Staphylococcus aureus proteome on TiO2-nanotube versus plain 3D-printed titanium alloy

Staphylococcus aureus NCTC 8325 was allowed to attach for 8 h to porous 3D-printed Ti-6Al-4V ELI alloy, either untreated or electrochemically anodized to carry a layer of titanium dioxide nanotubes. Nanotube surfaces have a micro- and nanoscale topography intended to discourage bacterial adhesion through physical contact rather than a released drug. Proteins from the attached bacteria were compared by label-free mass spectrometry.

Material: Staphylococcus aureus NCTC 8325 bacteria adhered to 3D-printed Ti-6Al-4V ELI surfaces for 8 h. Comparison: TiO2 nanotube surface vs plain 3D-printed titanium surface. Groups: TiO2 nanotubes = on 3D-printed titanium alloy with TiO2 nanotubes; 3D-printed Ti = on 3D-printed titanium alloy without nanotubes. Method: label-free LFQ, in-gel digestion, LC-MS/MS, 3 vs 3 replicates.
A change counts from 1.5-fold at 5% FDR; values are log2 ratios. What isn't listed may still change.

Of 677 proteins tested, 114 were higher and 61 lower in “TiO2 nanotubes” than in “3D-printed Ti”.

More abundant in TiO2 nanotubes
{"Gene": "purH", "Description": "Bifunctional purine biosynthesis protein PurH", "Log2 fold change": "+4.4"}
{"Gene": "pyrC", "Description": "Dihydroorotase", "Log2 fold change": "+2.9"}
{"Gene": "purL", "Description": "Phosphoribosylformylglycinamidine synthase subunit PurL", "Log2 fold change": "+2.7"}
{"Gene": "SAOUHSC_02708", "Description": "Gamma-hemolysin h-gamma-ii subunit, putative", "Log2 fold change": "+2.4"}
{"Gene": "SAOUHSC_00025", "Description": "Gram-positive cocci surface proteins LPxTG domain-containing protein", "Log2 fold change": "+2.3"}
{"Gene": "SAOUHSC_01275", "Description": "Aquaporin family protein", "Log2 fold change": "+2.0"}
{"Gene": "pyrB", "Description": "Aspartate carbamoyltransferase catalytic subunit", "Log2 fold change": "+2.0"}
{"Gene": "SAOUHSC_02330", "Description": "Hydroxymethylpyrimidine/phosphomethylpyrimidine kinase", "Log2 fold change": "+2.0"}
{"Gene": "carB", "Description": "Carbamoyl phosphate synthase large chain", "Log2 fold change": "+2.0"}
{"Gene": "isaA", "Description": "Probable transglycosylase IsaA", "Log2 fold change": "+1.9"}
{"Gene": "purD", "Description": "Phosphoribosylamine--glycine ligase", "Log2 fold change": "+1.7"}
{"Gene": "SAOUHSC_00617", "Description": "Uncharacterized protein", "Log2 fold change": "+1.7"}
{"Gene": "esaA", "Description": "Type VII secretion system accessory factor EsaA", "Log2 fold change": "+1.7"}
{"Gene": "SAOUHSC_02909", "Description": "Dihydroorotate dehydrogenase (quinone)", "Log2 fold change": "+1.6"}
{"Gene": "sle1", "Description": "N-acetylmuramoyl-L-alanine amidase sle1", "Log2 fold change": "+1.6"}
{"Gene": "xpt", "Description": "Xanthine phosphoribosyltransferase", "Log2 fold change": "+1.5"}
{"Gene": "sspP", "Description": "Staphopain A", "Log2 fold change": "+1.5"}
{"Gene": "SAOUHSC_02978", "Description": "Phage infection protein, putative", "Log2 fold change": "+1.4"}
{"Gene": "ssaA2", "Description": "Staphylococcal secretory antigen ssaA2", "Log2 fold change": "+1.4"}
{"Gene": "isdB", "Description": "Iron-regulated surface determinant protein B", "Log2 fold change": "+1.3"}
{"Gene": "SAOUHSC_02753", "Description": "Membrane protein, putative", "Log2 fold change": "+1.3"}
{"Gene": "yidC", "Description": "Membrane protein insertase YidC", "Log2 fold change": "+1.3"}
{"Gene": "atpA", "Description": "ATP synthase subunit alpha", "Log2 fold change": "+1.3"}
{"Gene": "hly", "Description": "Alpha-hemolysin", "Log2 fold change": "+1.3"}
{"Gene": "isdA", "Description": "Iron-regulated surface determinant protein A", "Log2 fold change": "+1.2"}
{"Gene": "dltD", "Description": "Protein DltD", "Log2 fold change": "+1.2"}
{"Gene": "atpD", "Description": "ATP synthase subunit beta", "Log2 fold change": "+1.2"}
{"Gene": "qoxB", "Description": "Probable quinol oxidase subunit 1", "Log2 fold change": "+1.2"}
{"Gene": "atpH", "Description": "ATP synthase subunit delta", "Log2 fold change": "+1.1"}
{"Gene": "lip2", "Description": "Lipase 2", "Log2 fold change": "+1.1"}
{"Gene": "pyrR", "Description": "Bifunctional protein PyrR", "Log2 fold change": "+1.1"}
{"Gene": "SAOUHSC_00708", "Description": "Fructose specific permease, putative", "Log2 fold change": "+1.1"}
{"Gene": "gpmI", "Description": "2,3-bisphosphoglycerate-independent phosphoglycerate mutase", "Log2 fold change": "+1.0"}
{"Gene": "SAOUHSC_00776", "Description": "Excinuclease ABC, B subunit", "Log2 fold change": "+1.0"}
{"Gene": "SAOUHSC_02161", "Description": "MHC class II analog protein", "Log2 fold change": "+1.0"}
{"Gene": "lipM", "Description": "Octanoyltransferase LipM", "Log2 fold change": "+1.0"}
{"Gene": "sbi", "Description": "Immunoglobulin-binding protein Sbi", "Log2 fold change": "+1.0"}
{"Gene": "SAOUHSC_01467", "Description": "Penicillin-binding protein 2", "Log2 fold change": "+1.0"}
{"Gene": "SAOUHSC_01184", "Description": "16S rRNA (cytosine(967)-C(5))-methyltransferase", "Log2 fold change": "+1.0"}
{"Gene": "SAOUHSC_01051", "Description": "DUF4064 domain-containing protein", "Log2 fold change": "+1.0"}
{"Gene": "acpP", "Description": "Acyl carrier protein", "Log2 fold change": "+0.9"}
{"Gene": "SAOUHSC_01310", "Description": "Cardiolipin synthase", "Log2 fold change": "+0.9"}
{"Gene": "hlgB", "Description": "Gamma-hemolysin component B", "Log2 fold change": "+0.9"}
{"Gene": "SAOUHSC_00501", "Description": "NupC/NupG family nucleoside CNT transporter", "Log2 fold change": "+0.9"}
{"Gene": "SAOUHSC_00647", "Description": "ABC transporter ATP-binding protein", "Log2 fold change": "+0.9"}
{"Gene": "SAOUHSC_00015", "Description": "Cyclic-di-AMP phosphodiesterase", "Log2 fold change": "+0.9"}
{"Gene": "cshA", "Description": "DEAD-box ATP-dependent RNA helicase CshA", "Log2 fold change": "+0.9"}
{"Gene": "SAOUHSC_01860", "Description": "Thioredoxin domain-containing protein", "Log2 fold change": "+0.9"}
{"Gene": "qoxA", "Description": "Probable quinol oxidase subunit 2", "Log2 fold change": "+0.9"}
{"Gene": "SAOUHSC_02265", "Description": "Accessory gene regulator protein A", "Log2 fold change": "+0.9"}
{"Gene": "sasF", "Description": "Surface protein F", "Log2 fold change": "+0.9"}
{"Gene": "SAOUHSC_02806", "Description": "Gluconate permease, putative", "Log2 fold change": "+0.8"}
{"Gene": "SAOUHSC_01104", "Description": "succinate dehydrogenase", "Log2 fold change": "+0.8"}
{"Gene": "SAOUHSC_00948", "Description": "AI-2E family transporter", "Log2 fold change": "+0.8"}
{"Gene": "SAOUHSC_00510", "Description": "Serine acetyltransferase", "Log2 fold change": "+0.8"}
{"Gene": "floA", "Description": "Flotillin-like protein FloA", "Log2 fold change": "+0.8"}
{"Gene": "atpG", "Description": "ATP synthase gamma chain", "Log2 fold change": "+0.8"}
{"Gene": "recA", "Description": "Protein RecA", "Log2 fold change": "+0.8"}
{"Gene": "hlgC", "Description": "Gamma-hemolysin component C", "Log2 fold change": "+0.8"}
{"Gene": "prfC", "Description": "Peptide chain release factor 3", "Log2 fold change": "+0.8"}
{"Gene": "SAOUHSC_02666", "Description": "DUF4889 domain-containing protein", "Log2 fold change": "+0.8"}
{"Gene": "SAOUHSC_01105", "Description": "succinate dehydrogenase", "Log2 fold change": "+0.8"}
{"Gene": "lrgB", "Description": "Antiholin-like protein LrgB", "Log2 fold change": "+0.8"}
{"Gene": "SAOUHSC_02544", "Description": "Molybdenum cofactor biosynthesis protein B", "Log2 fold change": "+0.8"}
{"Gene": "SAOUHSC_02406", "Description": "YbbR-like domain-containing protein", "Log2 fold change": "+0.8"}
{"Gene": "atpF", "Description": "ATP synthase subunit b", "Log2 fold change": "+0.8"}
{"Gene": "SAOUHSC_01434", "Description": "Dihydrofolate reductase", "Log2 fold change": "+0.7"}
{"Gene": "saeS", "Description": "Histidine protein kinase SaeS", "Log2 fold change": "+0.7"}
{"Gene": "glpD", "Description": "Aerobic glycerol-3-phosphate dehydrogenase", "Log2 fold change": "+0.7"}
{"Gene": "pyrH", "Description": "Uridylate kinase", "Log2 fold change": "+0.7"}
{"Gene": "cspA", "Description": "Cold shock protein CspA", "Log2 fold change": "+0.7"}
{"Gene": "SAOUHSC_00909", "Description": "Cof-type HAD-IIB family hydrolase", "Log2 fold change": "+0.7"}
{"Gene": "SAOUHSC_01837", "Description": "1-acyl-sn-glycerol-3-phosphate acyltransferases domain protein", "Log2 fold change": "+0.7"}
{"Gene": "isaB", "Description": "Immunodominant staphylococcal antigen B", "Log2 fold change": "+0.7"}
{"Gene": "murT", "Description": "Lipid II isoglutaminyl synthase (glutamine-hydrolyzing) subunit MurT", "Log2 fold change": "+0.7"}
{"Gene": "saeR", "Description": "Response regulator SaeR", "Log2 fold change": "+0.7"}
{"Gene": "scdA", "Description": "Iron-sulfur cluster repair protein ScdA", "Log2 fold change": "+0.7"}
{"Gene": "purA", "Description": "Adenylosuccinate synthetase", "Log2 fold change": "+0.7"}
{"Gene": "SAOUHSC_00732", "Description": "Probable ergothioneine transporter EgtUBC", "Log2 fold change": "+0.6"}
{"Gene": "clfA", "Description": "Clumping factor A", "Log2 fold change": "+0.6"}
{"Gene": "SAOUHSC_01408", "Description": "TelA-like protein SAOUHSC_01408", "Log2 fold change": "+0.6"}
{"Gene": "lrgA", "Description": "Antiholin-like protein LrgA", "Log2 fold change": "+0.6"}
{"Gene": "SAOUHSC_01747", "Description": "Preprotein translocase, YajC subunit", "Log2 fold change": "+0.6"}
{"Gene": "SAOUHSC_01895", "Description": "Mannosyl-glycoprotein endo-beta-N-acetylglucosamidase-like domain-containing protein", "Log2 fold change": "+0.6"}
{"Gene": "trmFO", "Description": "Methylenetetrahydrofolate--tRNA-(uracil-5-)-methyltransferase TrmFO", "Log2 fold change": "+0.6"}
{"Gene": "secD", "Description": "Multifunctional fusion protein", "Log2 fold change": "+0.6"}
{"Gene": "SAOUHSC_01346", "Description": "Glycine betaine transporter, putative", "Log2 fold change": "+0.6"}
{"Gene": "tarL", "Description": "Teichoic acid ribitol-phosphate polymerase TarL", "Log2 fold change": "+0.6"}
{"Gene": "gyrB", "Description": "DNA gyrase subunit B", "Log2 fold change": "+0.6"}
{"Gene": "pyk", "Description": "Pyruvate kinase", "Log2 fold change": "+0.6"}
{"Gene": "prs", "Description": "Ribose-phosphate pyrophosphokinase", "Log2 fold change": "+0.6"}
{"Gene": "SAOUHSC_01239", "Description": "Zinc metalloprotease", "Log2 fold change": "+0.6"}

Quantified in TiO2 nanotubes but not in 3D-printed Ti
{"Gene": "SAOUHSC_01525", "Name": "lysostaphin", "Replicates detected": "3/3"}
{"Gene": "SAOUHSC_03046", "Name": "Helix-turn-helix domain protein", "Replicates detected": "3/3"}
{"Gene": "trpA", "Name": "Tryptophan synthase alpha chain", "Replicates detected": "3/3"}
{"Gene": "SAOUHSC_01114", "Name": "Fibrinogen-binding protein", "Replicates detected": "3/3"}
{"Gene": "SAOUHSC_00485", "Name": "Hypoxanthine phosphoribosyltransferase", "Replicates detected": "3/3"}
{"Gene": "SAOUHSC_01863", "Name": "PepSY domain-containing protein", "Replicates detected": "3/3"}
{"Gene": "SAOUHSC_01701", "Name": "YqeG family HAD IIIA-type phosphatase", "Replicates detected": "3/3"}
{"Gene": "SAOUHSC_01657", "Name": "ABC transporter, putative", "Replicates detected": "3/3"}
{"Gene": "SAOUHSC_01026", "Name": "Class I SAM-dependent rRNA methyltransferase", "Replicates detected": "3/3"}
{"Gene": "SAOUHSC_02376", "Name": "DoxX family membrane protein", "Replicates detected": "3/3"}
{"Gene": "ctsR", "Name": "Transcriptional regulator CtsR", "Replicates detected": "3/3"}
{"Gene": "purC", "Name": "Phosphoribosylaminoimidazole-succinocarboxamide synthase", "Replicates detected": "3/3"}
{"Gene": "SAOUHSC_02668", "Name": "DUF3139 domain-containing protein", "Replicates detected": "3/3"}
{"Gene": "mraZ", "Name": "Transcriptional regulator MraZ", "Replicates detected": "3/3"}
{"Gene": "SAOUHSC_01969", "Name": "YtxH domain-containing protein", "Replicates detected": "3/3"}
{"Gene": "SAOUHSC_02630", "Name": "Cation efflux system protein CusB-like domain-containing protein", "Replicates detected": "3/3"}
{"Gene": "purQ", "Name": "Phosphoribosylformylglycinamidine synthase subunit PurQ", "Replicates detected": "3/3"}
{"Gene": "pyrE", "Name": "Orotate phosphoribosyltransferase", "Replicates detected": "3/3"}
{"Gene": "SAOUHSC_02886", "Name": "N-acetyltransferase domain-containing protein", "Replicates detected": "3/3"}
{"Gene": "icaB", "Name": "Poly-beta-1,6-N-acetyl-D-glucosamine N-deacetylase", "Replicates detected": "3/3"}
{"Gene": "SAOUHSC_01107", "Name": "dITP/XTP pyrophosphatase", "Replicates detected": "3/3"}
{"Gene": "SAOUHSC_01735", "Name": "THIF-type NAD/FAD binding fold domain-containing protein", "Replicates detected": "3/3"}

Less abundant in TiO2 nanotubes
{"Gene name": "SAOUHSC_01846", "Protein": "Putative long chain fatty acid-CoA ligase VraA", "Log2 fold change": -2.4}
{"Gene name": "ndk", "Protein": "Nucleoside diphosphate kinase", "Log2 fold change": -2.1}
{"Gene name": "ald2", "Protein": "Alanine dehydrogenase 2", "Log2 fold change": -1.8}
{"Gene name": "pckA", "Protein": "Phosphoenolpyruvate carboxykinase (ATP)", "Log2 fold change": -1.7}
{"Gene name": "aldA", "Protein": "Putative aldehyde dehydrogenase AldA", "Log2 fold change": -1.6}
{"Gene name": "SAOUHSC_00196", "Protein": "enoyl-CoA hydratase", "Log2 fold change": -1.6}
{"Gene name": "esxA", "Protein": "Type VII secretion system extracellular protein A", "Log2 fold change": -1.5}
{"Gene name": "SAOUHSC_00197", "Protein": "Glutaryl-CoA dehydrogenase", "Log2 fold change": -1.5}
{"Gene name": "rocA", "Protein": "1-pyrroline-5-carboxylate dehydrogenase", "Log2 fold change": -1.5}
{"Gene name": "odhA", "Protein": "2-oxoglutarate dehydrogenase E1 component", "Log2 fold change": -1.5}
{"Gene name": "gcvPB", "Protein": "Probable glycine dehydrogenase (decarboxylating) subunit 2", "Log2 fold change": -1.4}
{"Gene name": "SAOUHSC_00142", "Protein": "Formate dehydrogenase", "Log2 fold change": -1.4}
{"Gene name": "gcvT", "Protein": "Aminomethyltransferase", "Log2 fold change": -1.3}
{"Gene name": "SAOUHSC_01347", "Protein": "Aconitate hydratase", "Log2 fold change": -1.2}
{"Gene name": "SAOUHSC_00655", "Protein": "DhaK domain-containing protein", "Log2 fold change": -1.2}
{"Gene name": "argG", "Protein": "Argininosuccinate synthase", "Log2 fold change": -1.2}
{"Gene name": "SAOUHSC_01802", "Protein": "citrate synthase (unknown stereospecificity)", "Log2 fold change": -1.1}
{"Gene name": "gcvPA", "Protein": "Probable glycine dehydrogenase (decarboxylating) subunit 1", "Log2 fold change": -1.1}
{"Gene name": "argF", "Protein": "Ornithine carbamoyltransferase", "Log2 fold change": -1.1}
{"Gene name": "topA", "Protein": "DNA topoisomerase 1", "Log2 fold change": -1.1}
{"Gene name": "argH", "Protein": "Argininosuccinate lyase", "Log2 fold change": -1.0}
{"Gene name": "ligA", "Protein": "DNA ligase", "Log2 fold change": -1.0}
{"Gene name": "fbp", "Protein": "Fructose-1,6-bisphosphatase class 3", "Log2 fold change": -1.0}
{"Gene name": "sucD", "Protein": "Succinate--CoA ligase", "Log2 fold change": -1.0}
{"Gene name": "sucC", "Protein": "Succinate--CoA ligase [ADP-forming] subunit beta", "Log2 fold change": -1.0}
{"Gene name": "deoD", "Protein": "Purine nucleoside phosphorylase DeoD-type", "Log2 fold change": -0.9}
{"Gene name": "rocD", "Protein": "Ornithine aminotransferase", "Log2 fold change": -0.9}
{"Gene name": "pheT", "Protein": "Phenylalanine--tRNA ligase beta subunit", "Log2 fold change": -0.9}
{"Gene name": "ebpS", "Protein": "Elastin-binding protein EbpS", "Log2 fold change": -0.9}
{"Gene name": "odhB", "Protein": "Dihydrolipoyllysine-residue succinyltransferase component of 2-oxoglutarate dehydrogenase complex", "Log2 fold change": -0.9}
{"Gene name": "SAOUHSC_02150", "Protein": "Thioredoxin family protein", "Log2 fold change": -0.9}
{"Gene name": "fumC", "Protein": "Fumarate hydratase class II", "Log2 fold change": -0.9}
{"Gene name": "ahpF", "Protein": "Alkyl hydroperoxide reductase subunit F", "Log2 fold change": -0.9}
{"Gene name": "SAOUHSC_01850", "Protein": "Catabolite control protein A", "Log2 fold change": -0.9}
{"Gene name": "fhs", "Protein": "Formate--tetrahydrofolate ligase", "Log2 fold change": -0.8}
{"Gene name": "leuS", "Protein": "Leucine--tRNA ligase", "Log2 fold change": -0.8}
{"Gene name": "SAOUHSC_01383", "Protein": "Oligopeptidase F", "Log2 fold change": -0.8}
{"Gene name": "SAOUHSC_00808", "Protein": "DUF5067 domain-containing protein", "Log2 fold change": -0.8}
{"Gene name": "SAOUHSC_00785", "Protein": "Thioredoxin reductase", "Log2 fold change": -0.8}
{"Gene name": "rot", "Protein": "HTH-type transcriptional regulator rot", "Log2 fold change": -0.8}
{"Gene name": "prsA", "Protein": "Foldase protein PrsA", "Log2 fold change": -0.7}
{"Gene name": "katA", "Protein": "Catalase", "Log2 fold change": -0.7}
{"Gene name": "gpmA", "Protein": "2,3-bisphosphoglycerate-dependent phosphoglycerate mutase", "Log2 fold change": -0.7}
{"Gene name": "hutG", "Protein": "Formimidoylglutamase", "Log2 fold change": -0.7}
{"Gene name": "pheS", "Protein": "Phenylalanine--tRNA ligase alpha subunit", "Log2 fold change": -0.7}
{"Gene name": "SAOUHSC_00895", "Protein": "Glutamate dehydrogenase", "Log2 fold change": -0.7}
{"Gene name": "glmS", "Protein": "Glutamine--fructose-6-phosphate aminotransferase [isomerizing]", "Log2 fold change": -0.7}
{"Gene name": "SAOUHSC_00336", "Protein": "Probable acetyl-CoA acyltransferase", "Log2 fold change": -0.7}
{"Gene name": "alaS", "Protein": "Alanine--tRNA ligase", "Log2 fold change": -0.7}
{"Gene name": "SAOUHSC_01592", "Protein": "Transcriptional regulator, Fur, putative", "Log2 fold change": -0.7}
{"Gene name": "rbfA", "Protein": "Ribosome-binding factor A", "Log2 fold change": -0.7}
{"Gene name": "traP", "Protein": "Signal transduction protein TRAP", "Log2 fold change": -0.7}
{"Gene name": "SAOUHSC_00198", "Protein": "Putative long chain fatty acid-CoA ligase VraA", "Log2 fold change": -0.6}
{"Gene name": "SAOUHSC_01801", "Protein": "Isocitrate dehydrogenase", "Log2 fold change": -0.6}
{"Gene name": "SAOUHSC_02096", "Protein": "YtxH domain-containing protein", "Log2 fold change": -0.6}
{"Gene name": "SAOUHSC_01832", "Protein": "Aminotransferase class V domain-containing protein", "Log2 fold change": -0.6}
{"Gene name": "efp", "Protein": "Elongation factor P", "Log2 fold change": -0.6}
{"Gene name": "SAOUHSC_00532", "Protein": "Putative pyridoxal phosphate-dependent acyltransferase", "Log2 fold change": -0.6}
{"Gene name": "SAOUHSC_01365", "Protein": "Uncharacterized protein", "Log2 fold change": -0.6}
{"Gene name": "mutL", "Protein": "DNA mismatch repair protein MutL", "Log2 fold change": -0.6}
{"Gene name": "SAOUHSC_00835", "Protein": "Arsenate reductase", "Log2 fold change": -0.6}

On the nanotube surface, enzymes of de novo purine synthesis (PurH, PurL, PurD, with PurC seen only there) and of pyrimidine synthesis (PyrB, PyrC, CarB, dihydroorotate dehydrogenase) are higher. Several toxins also rise, including alpha-hemolysin and gamma-hemolysin components. The TCA cycle (citrate synthase, aconitase, OdhA, SucC/SucD), glycine cleavage, arginine synthesis (ArgG, ArgF, ArgH) and gluconeogenesis (PckA, Fbp) are lower. Because the two surfaces may hold different numbers of bacteria at different growth stages, part of this shift could reflect growth phase rather than a direct response to the topography.